Nephrocystin-1 (NPHP1), Homo sapiens

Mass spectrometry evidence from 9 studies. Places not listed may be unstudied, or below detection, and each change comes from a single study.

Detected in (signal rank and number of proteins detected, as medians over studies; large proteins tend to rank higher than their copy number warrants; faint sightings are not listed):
* nasal epithelium ALI culture  rank 1700 of 4300 (1 study)
* nasal epithelium ALI culture (Homo sapiens with Severe acute respiratory syndrome coronavirus 2)  rank 1800 of 4300 (1 study)
* iPSC-derived astrocytes (Homo sapiens with JC polyomavirus)  rank 5200 of 7600 (1 study)

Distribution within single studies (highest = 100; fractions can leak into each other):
* HAL-01 cells 100, MHH-CALL-2 cells 60, LC4-1 cells 52, A3 cells 50, down to COG-LL-394h cells 3

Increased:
* miR-34a vs negative control siRNA — human HEK293T cells — 1.3-fold (n=5)
* reconditioning with whole blood vs decellularized — tissue-engineered human veins — 1.3-fold (n=15)

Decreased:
* alpha variant SARS-CoV-2 (7 days) vs not infected — human Calu-3 lung adenocarcinoma cells — 1.3-fold (n=3)
* STIL vs FOXJ1-negative epithelium — laser-microdissected epithelial cells from human fallopian tube lesions and high-grade serous carcinoma — 2.8-fold (n=8)

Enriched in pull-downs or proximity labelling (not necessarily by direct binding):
* EPHB6-BirA*-FLAG pull-down vs YFP-BirA*-FLAG control — streptavidin pull-downs from human Flp-In T-REx HEK293 cells expressing BirA* fusion proteins, treated with tetracycline and biotin — quantified only in EPHB6 bait (n=3)
* HA-NPHP4 wild-type pull-down vs HA-GFP alone — anti-HA pull-downs from human SK-N-BE2 neuroblastoma cells expressing HA-tagged proteins — quantified only in NPHP4 WT (n=4)
* HA-NPHP4 S862N pull-down vs HA-GFP alone — anti-HA pull-downs from human SK-N-BE2 neuroblastoma cells expressing HA-tagged proteins — quantified only in NPHP4 S862N (n=4)

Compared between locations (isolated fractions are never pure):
* FOXJ1-positive vs FOXJ1-negative epithelium — laser-microdissected epithelial cells from human fallopian tube lesions and high-grade serous carcinoma — 2.4-fold higher (n=25)